**Cricetulus griseus I79_008978 Neogenin [G3HEJ4]**

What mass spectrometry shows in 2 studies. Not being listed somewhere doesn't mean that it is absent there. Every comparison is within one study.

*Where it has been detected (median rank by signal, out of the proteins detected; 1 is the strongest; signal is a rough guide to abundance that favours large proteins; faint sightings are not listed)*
CHO-K1GS cells — #1400 of 4700 (1 study)

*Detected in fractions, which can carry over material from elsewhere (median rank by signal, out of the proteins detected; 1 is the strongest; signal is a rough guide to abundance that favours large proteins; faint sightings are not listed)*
CHO cells, culture medium — #360 of 1400 (1 study)

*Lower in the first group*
stationary phase (168 h) vs exponential growth phase (96 h), in non-antibody-producing CHO-K1GS cells grown in shake-flask culture: 1.7-fold (n=4)